Snx6 (Sorting nexin) in Rattus norvegicus

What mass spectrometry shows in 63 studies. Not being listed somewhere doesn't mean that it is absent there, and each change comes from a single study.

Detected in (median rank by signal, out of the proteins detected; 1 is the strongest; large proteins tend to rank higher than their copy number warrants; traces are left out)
* NR8383 cells: rank 720 of 6000 (1 study)
* neurointermediate lobe of pituitary: rank 860 of 7400 (2 studies, 540 to 1200)
* kidney: rank 850 of 6200 (4 studies, 780 to 1300)
* frontal cortex: rank 830 of 5800 (2 studies, 660 to 1000)
* kidney tubules: rank 940 of 5900 (1 study)
* medial prefrontal cortex: rank 840 of 4500 (1 study)
* nucleus accumbens: rank 1000 of 5900 (2 studies, 850 to 1200)
* cultured neuronal cells: rank 1100 of 6300 (1 study)
* Sertoli cells: rank 910 of 4400 (1 study)
* lung: rank 1300 of 7600 (2 studies, 1100 to 1500)
* glomerulus: rank 1200 of 6200 (1 study)
* oligodendrocyte precursor cells: rank 920 of 3400 (1 study)
* INS-1 cells: rank 1200 of 5000 (1 study)
* spermatocytes: rank 1100 of 4300 (1 study)
* cardiomyocytes: rank 1100 of 4000 (3 studies, 1000 to 1500)
* spermatids: rank 1100 of 4200 (1 study)
* astrocytes: rank 1100 of 3700 (1 study)
* R28 cells: rank 1200 of 4200 (1 study)
* INS-1E cells: rank 1500 of 6300 (2 studies, 1200 to 1800)
* bone marrow mesenchymal stromal cells: rank 1600 of 7300 (1 study)
* PC12 cells: rank 1200 of 3700 (2 studies, 1100 to 1400)
* cardiomyocyte-neuron co-culture: rank 1000 of 2500 (1 study)
* cerebellar white matter: rank 1400 of 4900 (1 study)
* cortical neurons: rank 1300 of 3300 (2 studies, 1100 to 1400)
* cerebellum molecular layer: rank 1600 of 5100 (1 study)
* cardiac fibroblasts: rank 1200 of 2800 (1 study)
* hippocampus: rank 1600 of 4600 (8 studies, middle half 1200 to 1900)
* spinal cord: rank 2000 of 6700 (2 studies, 1700 to 2200)
* visual cortex: rank 1100 of 1900 (1 study)
* trigeminal ganglion: rank 1700 of 4800 (1 study)
* testis: rank 1700 of 4400 (2 studies, 1400 to 2000)
* heart primordium: rank 2200 of 7200 (1 study)
* brain: rank 1600 of 3300 (5 studies, 1200 to 1900)
* primitive heart tube: rank 2300 of 7100 (1 study)
* thymus: rank 1700 of 3800 (1 study)
* ovary: rank 1400 of 2400 (1 study)
* cerebral cortex: rank 1900 of 3900 (1 study)
* medial amygdala: rank 2000 of 4500 (1 study)
* right ventricle: rank 2200 of 5300 (1 study)
* heart: rank 2500 of 6400 (3 studies, 2400 to 2600)
* left ventricle: rank 2300 of 5400 (1 study)
* left atrium: rank 2400 of 5600 (1 study)
* right atrium: rank 2400 of 5700 (1 study)
* liver: rank 2100 of 3900 (6 studies, 1100 to 2300)
* neocortex: rank 1900 of 3300 (1 study)
* heart left ventricle: rank 2100 of 3300 (2 studies, 1900 to 2300)
* atrial cardiomyocytes: rank 2600 of 4400 (1 study)

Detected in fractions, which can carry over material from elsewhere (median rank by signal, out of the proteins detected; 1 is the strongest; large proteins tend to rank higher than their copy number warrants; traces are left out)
* brain, synaptic vesicles: rank 360 of 3200 (1 study)
* frontal cortex, synaptosomes: rank 680 of 6700 (1 study)
* INS-1E cells, cytoplasm: rank 850 of 6800 (1 study)

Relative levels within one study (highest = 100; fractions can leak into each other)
* kidney 100, lung 71, testis 50, skeletal muscle 25
* fractions of INS-1E cells: cytoplasm 100, whole 31, membranes 2, nucleus 2

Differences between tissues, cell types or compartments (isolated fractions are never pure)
* synaptic vesicle fraction vs synaptosome fraction — Rattus norvegicus brain — 2.7-fold higher (n=3)
* brain vs liver — Rattus norvegicus — 1.7-fold higher (n=3)
* cytoplasm vs total lysate — Rattus norvegicus INS-1E cells — 2.3-fold higher (n=3)
* membrane fraction vs total lysate — Rattus norvegicus INS-1E cells — 16-fold lower (n=3)
* nucleus vs total lysate — Rattus norvegicus INS-1E cells — 16-fold lower (n=3)
* kidney vs liver — Rattus norvegicus — 3.3-fold higher (n=3)
* lung vs kidney — Rattus norvegicus — 1.5-fold lower (n=4)
* leg muscle vs kidney — Rattus norvegicus — 3.7-fold lower (n=4)
* testis vs kidney — Rattus norvegicus — 1.9-fold lower (n=4)